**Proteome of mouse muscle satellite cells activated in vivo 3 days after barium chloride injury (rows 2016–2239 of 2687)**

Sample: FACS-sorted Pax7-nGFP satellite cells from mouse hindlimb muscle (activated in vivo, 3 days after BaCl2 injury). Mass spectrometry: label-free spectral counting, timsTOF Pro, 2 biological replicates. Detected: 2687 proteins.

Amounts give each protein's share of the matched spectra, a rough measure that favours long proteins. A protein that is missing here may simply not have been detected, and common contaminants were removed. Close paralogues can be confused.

| Rank | Symbol | Protein id | Share (ppm) | Detected in |
| --- | --- | --- | --- | --- |
| 2016 | Six4 | Q61321 | 86 | 2/2 |
| 2017 | Tex10 | Q3URQ0 | 86 | 2/2 |
| 2018 | Ptgr3 | Q8BGC4 | 86 | 2/2 |
| 2019 | Atf7ip | Q7TT18 | 86 | 2/2 |
| 2020 | Capg | P24452 | 86 | 2/2 |
| 2021 | Prpf38a | Q4FK66 | 86 | 2/2 |
| 2022 | Knstrn | Q9D9Z1 | 86 | 2/2 |
| 2023 | Tbce | Q8CIV8 | 86 | 2/2 |
| 2024 | Magt1 | Q9CQY5 | 86 | 2/2 |
| 2025 | Ubfd1 | Q78JW9 | 86 | 2/2 |
| 2026 | Pitpnb | P53811 | 86 | 2/2 |
| 2027 | Lsm8 | Q6ZWM4 | 86 | 2/2 |
| 2028 | Ppa2 | Q91VM9 | 86 | 2/2 |
| 2029 | Dync1li2 | Q6PDL0 | 86 | 2/2 |
| 2030 | Stk3 | Q9JI10 | 86 | 2/2 |
| 2031 | Ndufs5 | Q99LY9 | 86 | 2/2 |
| 2032 | Rab5a | Q9CQD1 | 86 | 2/2 |
| 2033 | Ech1 | O35459 | 86 | 2/2 |
| 2034 | Prkar2a | P12367 | 86 | 2/2 |
| 2035 | Chmp6 | P0C0A3 | 86 | 2/2 |
| 2036 | Xrcc5 | P27641 | 86 | 2/2 |
| 2037 | Vps29 | Q9QZ88 | 86 | 2/2 |
| 2038 | Tjp2 | Q9Z0U1 | 86 | 2/2 |
| 2039 | Mri1 | Q9CQT1 | 86 | 2/2 |
| 2040 | Dnaja3 | Q99M87 | 86 | 2/2 |
| 2041 | Fkbp9 | Q9Z247 | 86 | 2/2 |
| 2042 | Oxct1 | Q9D0K2 | 86 | 2/2 |
| 2043 | Cnpy4 | Q8BQ47 | 86 | 2/2 |
| 2044 | Cenpv | Q9CXS4 | 86 | 2/2 |
| 2045 | Tns3 | Q5SSZ5 | 85 | 2/2 |
| 2046 | Rap2b | P61226 | 85 | 2/2 |
| 2047 | Ptpn1 | P35821 | 85 | 2/2 |
| 2048 | Arl1 | P61211 | 85 | 2/2 |
| 2049 | Ap3b1 | Q9Z1T1 | 85 | 2/2 |
| 2050 | Eif4ebp1 | Q60876 | 85 | 2/2 |
| 2051 | Mat2b | Q99LB6 | 85 | 2/2 |
| 2052 | Ivns1abp | Q920Q8 | 85 | 2/2 |
| 2053 | Mrpl49 | Q9CQ40 | 85 | 2/2 |
| 2054 | Rnf7 | Q9WTZ1 | 85 | 2/2 |
| 2055 | Hadh | Q61425 | 85 | 2/2 |
| 2056 | Ttc1 | Q91Z38 | 85 | 2/2 |
| 2057 | Lsm12 | Q9D0R8 | 85 | 2/2 |
| 2058 | Sptlc1 | O35704 | 85 | 2/2 |
| 2059 | Mrps18b | Q99N84 | 85 | 2/2 |
| 2060 | Irf2bp1 | Q8R3Y8 | 85 | 2/2 |
| 2061 | Rbm27 | Q5SFM8 | 85 | 2/2 |
| 2062 | Rdh11 | Q9QYF1 | 85 | 2/2 |
| 2063 | Ncbp2 | Q9CQ49 | 85 | 2/2 |
| 2064 | Adarb1 | Q91ZS8 | 85 | 2/2 |
| 2065 | Prrc2b | Q7TPM1 | 85 | 2/2 |
| 2066 | Afg2a | Q3UMC0 | 85 | 2/2 |
| 2067 | Aacs | Q9D2R0 | 85 | 2/2 |
| 2068 | Tmx2 | Q9D710 | 85 | 2/2 |
| 2069 | Phf6 | Q9D4J7 | 85 | 2/2 |
| 2070 | Tmed4 | Q8R1V4 | 85 | 2/2 |
| 2071 | Krr1 | Q8BGA5 | 85 | 2/2 |
| 2072 | Ptpn11 | P35235 | 85 | 2/2 |
| 2073 | Sync | Q9EPM5 | 85 | 2/2 |
| 2074 | Cdc40 | Q9DC48 | 85 | 2/2 |
| 2075 | Tes | P47226 | 85 | 2/2 |
| 2076 | Nt5dc1 | Q8C5P5 | 85 | 2/2 |
| 2077 | Txndc17 | Q9CQM5 | 85 | 2/2 |
| 2078 | Nop53 | Q8BK35 | 85 | 2/2 |
| 2079 | Cnot3 | Q8K0V4 | 85 | 2/2 |
| 2080 | Nsdhl | Q9R1J0 | 85 | 2/2 |
| 2081 | Ppie | Q9QZH3 | 85 | 2/2 |
| 2082 | Znf638 | Q61464 | 85 | 2/2 |
| 2083 | Map2k2 | Q63932 | 85 | 2/2 |
| 2084 | Sugp1 | Q8CH02 | 85 | 2/2 |
| 2085 | Bcat1 | P24288 | 85 | 2/2 |
| 2086 | Toe1 | Q9D2E2 | 85 | 2/2 |
| 2087 | Endog | O08600 | 85 | 2/2 |
| 2088 | Ctnnbl1 | Q9CWL8 | 85 | 2/2 |
| 2089 | Nosip | Q9D6T0 | 85 | 2/2 |
| 2090 | Paip1 | Q8VE62 | 85 | 2/2 |
| 2091 | Hm13 | Q9D8V0 | 85 | 2/2 |
| 2092 | Cdk7 | Q03147 | 84 | 2/2 |
| 2093 | Psmb7 | P70195 | 84 | 2/2 |
| 2094 | Orc4 | O88708 | 84 | 2/2 |
| 2095 | Fam136a | Q9CR98 | 84 | 2/2 |
| 2096 | Rnf2 | Q9CQJ4 | 84 | 2/2 |
| 2097 | Rps6ka3 | P18654 | 84 | 2/2 |
| 2098 | Ube3c | Q80U95 | 84 | 2/2 |
| 2099 | Npm3 | Q9CPP0 | 84 | 2/2 |
| 2100 | Ints3 | Q7TPD0 | 84 | 2/2 |
| 2101 | Abcd3 | P55096 | 84 | 2/2 |
| 2102 | Tpm2 | P58774 | 84 | 2/2 |
| 2103 | Rbm15 | Q0VBL3 | 84 | 2/2 |
| 2104 | Diaph1 | O08808 | 84 | 2/2 |
| 2105 | Cttnbp2nl | Q99LJ0 | 84 | 2/2 |
| 2106 | Rbm24/Rbm38 | D3Z4I3 | 84 | 2/2 |
| 2107 | Gnas | P63094 | 84 | 2/2 |
| 2108 | Pde2a | Q922S4 | 84 | 2/2 |
| 2109 | Tmem63a | Q91YT8 | 84 | 2/2 |
| 2110 | Chmp1a | Q921W0 | 84 | 2/2 |
| 2111 | Rrp1b | Q91YK2 | 84 | 2/2 |
| 2112 | Dctn4 | Q8CBY8 | 84 | 2/2 |
| 2113 | Bola1 | Q9D8S9 | 84 | 2/2 |
| 2114 | Ncoa5 | Q91W39 | 84 | 2/2 |
| 2115 | Emc3 | Q99KI3 | 84 | 2/2 |
| 2116 | Sf3b4 | Q8QZY9 | 84 | 2/2 |
| 2117 | Gid8 | Q9D7M1 | 84 | 2/2 |
| 2118 | Atg3 | Q9CPX6 | 84 | 2/2 |
| 2119 | Anapc7 | Q9WVM3 | 84 | 2/2 |
| 2120 | Nfs1 | Q9Z1J3 | 84 | 2/2 |
| 2121 | Arl3 | Q9WUL7 | 84 | 2/2 |
| 2122 | Nt5dc3 | Q3UHB1 | 84 | 2/2 |
| 2123 | Ylpm1 | Q9R0I7 | 84 | 2/2 |
| 2124 | Urb1 | Q571H0 | 84 | 2/2 |
| 2125 | Kifc1 | Q9QWT9 | 84 | 2/2 |
| 2126 | Pafah1b2 | Q61206 | 84 | 2/2 |
| 2127 | Gabpa | Q00422 | 83 | 2/2 |
| 2128 | Smarcd3 | Q6P9Z1 | 83 | 2/2 |
| 2129 | Sdad1 | Q80UZ2 | 83 | 2/2 |
| 2130 | Grsf1 | Q8C5Q4 | 83 | 2/2 |
| 2131 | Atl2 | Q6PA06 | 83 | 2/2 |
| 2132 | Naa10 | Q9QY36 | 82 | 1/2 |
| 2133 | Uap1 | Q91YN5 | 75 | 2/2 |
| 2134 | Pgm2 | Q7TSV4 | 75 | 2/2 |
| 2135 | Mydgf | Q9CPT4 | 75 | 2/2 |
| 2136 | Exosc6 | Q8BTW3 | 74 | 2/2 |
| 2137 | Mrpl20 | Q9CQL4 | 74 | 2/2 |
| 2138 | Timm23 | Q9WTQ8 | 74 | 2/2 |
| 2139 | Mrpl10 | Q3TBW2 | 74 | 2/2 |
| 2140 | Cdkn2aipnl | Q9D211 | 74 | 2/2 |
| 2141 | Prg4 | Q9JM99 | 74 | 2/2 |
| 2142 | Sars2 | Q9JJL8 | 74 | 2/2 |
| 2143 | Polr2c | P97760 | 74 | 2/2 |
| 2144 | Palld | Q9ET54 | 74 | 2/2 |
| 2145 | Hdhd2 | Q3UGR5 | 74 | 2/2 |
| 2146 | Map7d1 | A2AJI0 | 74 | 2/2 |
| 2147 | Mfap1a/Mfap1b | C0HKD8 | 74 | 2/2 |
| 2148 | Ecm1 | Q61508 | 74 | 2/2 |
| 2149 | Vkorc1l1 | Q6TEK5 | 74 | 2/2 |
| 2150 | Mrfap1 | Q9CQL7 | 74 | 2/2 |
| 2151 | Thada | A8C756 | 74 | 2/2 |
| 2152 | Nexn | Q7TPW1 | 74 | 2/2 |
| 2153 | Tgfbi | P82198 | 74 | 2/2 |
| 2154 | Sri | Q6P069 | 74 | 2/2 |
| 2155 | Tst | P52196 | 74 | 2/2 |
| 2156 | Nucks1 | Q80XU3 | 74 | 2/2 |
| 2157 | Fyttd1 | Q91Z49 | 74 | 2/2 |
| 2158 | Ltv1 | Q6NSQ7 | 74 | 2/2 |
| 2159 | Stag1 | Q9D3E6 | 74 | 2/2 |
| 2160 | Vps37b | Q8R0J7 | 74 | 2/2 |
| 2161 | Taf10 | Q8K0H5 | 74 | 2/2 |
| 2162 | Pcid2 | Q8BFV2 | 74 | 2/2 |
| 2163 | Wdr26 | Q8C6G8 | 74 | 2/2 |
| 2164 | Htatsf1 | Q8BGC0 | 74 | 2/2 |
| 2165 | Mest | Q07646 | 74 | 2/2 |
| 2166 | Znf326 | O88291 | 74 | 2/2 |
| 2167 | Slc7a5 | Q9Z127 | 74 | 2/2 |
| 2168 | Ptk2 | P34152 | 74 | 2/2 |
| 2169 | Ndufa7 | Q9Z1P6 | 74 | 2/2 |
| 2170 | Tmed5 | Q9CXE7 | 74 | 2/2 |
| 2171 | Vcam1 | P29533 | 74 | 2/2 |
| 2172 | Dusp3 | Q9D7X3 | 74 | 2/2 |
| 2173 | Cirbp | P60824 | 74 | 2/2 |
| 2174 | Carhsp1 | Q9CR86 | 73 | 2/2 |
| 2175 | Ldlr | P35951 | 73 | 2/2 |
| 2176 | Naxd | Q9CZ42 | 73 | 2/2 |
| 2177 | Lpcat1 | Q3TFD2 | 73 | 2/2 |
| 2178 | Nfkb1 | P25799 | 73 | 2/2 |
| 2179 | Incenp | Q9WU62 | 73 | 2/2 |
| 2180 | Scp2 | P32020 | 73 | 2/2 |
| 2181 | Srp14 | P16254 | 73 | 2/2 |
| 2182 | Glipr2 | Q9CYL5 | 73 | 2/2 |
| 2183 | Lsm3 | P62311 | 73 | 2/2 |
| 2184 | Ccdc86 | Q9JJ89 | 73 | 2/2 |
| 2185 | Coro1b | Q9WUM3 | 73 | 2/2 |
| 2186 | Arpc5l | Q9D898 | 73 | 2/2 |
| 2187 | Pfdn1 | Q9CWM4 | 73 | 2/2 |
| 2188 | Znf593 | Q9DB42 | 73 | 2/2 |
| 2189 | Rab12 | P35283 | 73 | 2/2 |
| 2190 | Gar1 | Q9CY66 | 73 | 2/2 |
| 2191 | Dcaf7 | P61963 | 73 | 2/2 |
| 2192 | Arpin | Q9D0A3 | 73 | 2/2 |
| 2193 | Ddx52 | Q8K301 | 73 | 2/2 |
| 2194 | Cyb5a | P56395 | 73 | 2/2 |
| 2195 | Hmgcl | P38060 | 73 | 2/2 |
| 2196 | Ube2z | Q3UE37 | 73 | 2/2 |
| 2197 | Gins3 | Q9CY94 | 73 | 2/2 |
| 2198 | Irf2bp2 | E9Q1P8 | 73 | 2/2 |
| 2199 | Mrps34 | Q9JIK9 | 73 | 2/2 |
| 2200 | Snrpb2 | Q9CQI7 | 73 | 2/2 |
| 2201 | Micu2 | Q8CD10 | 73 | 2/2 |
| 2202 | Slc44a2 | Q8BY89 | 73 | 2/2 |
| 2203 | Trim32 | Q8CH72 | 73 | 2/2 |
| 2204 | Sec62 | Q8BU14 | 73 | 2/2 |
| 2205 | Pdhx | Q8BKZ9 | 73 | 2/2 |
| 2206 | Ivd | Q9JHI5 | 73 | 2/2 |
| 2207 | Gss | P51855 | 73 | 2/2 |
| 2208 | Nherf1 | P70441 | 73 | 2/2 |
| 2209 | Hspb1 | P14602 | 73 | 2/2 |
| 2210 | Atg4b | Q8BGE6 | 73 | 2/2 |
| 2211 | Dnajc17 | Q91WT4 | 73 | 2/2 |
| 2212 | Mapk8 | Q91Y86 | 73 | 2/2 |
| 2213 | Ccnh | Q61458 | 73 | 2/2 |
| 2214 | Ctc1 | Q5SUQ9 | 73 | 2/2 |
| 2215 | Preb | Q9WUQ2 | 73 | 2/2 |
| 2216 | Arf4 | P61750 | 73 | 2/2 |
| 2217 | Acy1 | Q99JW2 | 73 | 2/2 |
| 2218 | Fundc2 | Q9D6K8 | 73 | 2/2 |
| 2219 | Apip | Q9WVQ5 | 73 | 2/2 |
| 2220 | Bag1 | Q60739 | 73 | 2/2 |
| 2221 | Mrpl58 | Q8R035 | 73 | 2/2 |
| 2222 | Ldhb | P16125 | 72 | 2/2 |
| 2223 | Ythdc1 | E9Q5K9 | 72 | 2/2 |
| 2224 | Pygm | Q9WUB3 | 72 | 2/2 |
| 2225 | Ctcf | Q61164 | 72 | 2/2 |
| 2226 | Cpt1a | P97742 | 72 | 2/2 |
| 2227 | Cpox | P36552 | 72 | 2/2 |
| 2228 | Thbs4 | Q9Z1T2 | 72 | 2/2 |
| 2229 | Camk2d | Q6PHZ2 | 72 | 2/2 |
| 2230 | Rcn3 | Q8BH97 | 72 | 2/2 |
| 2231 | Nedd1 | P33215 | 72 | 2/2 |
| 2232 | Qtrt2 | B8ZXI1 | 72 | 2/2 |
| 2233 | Oxa1l | Q8BGA9 | 72 | 2/2 |
| 2234 | Hsd17b10 | O08756 | 72 | 2/2 |
| 2235 | Casp8 | O89110 | 72 | 2/2 |
| 2236 | Erap1 | Q9EQH2 | 72 | 2/2 |
| 2237 | Dlgap5 | Q8K4R9 | 72 | 2/2 |
| 2238 | Txn2 | P97493 | 72 | 2/2 |
| 2239 | Nudcd3 | Q8R1N4 | 72 | 2/2 |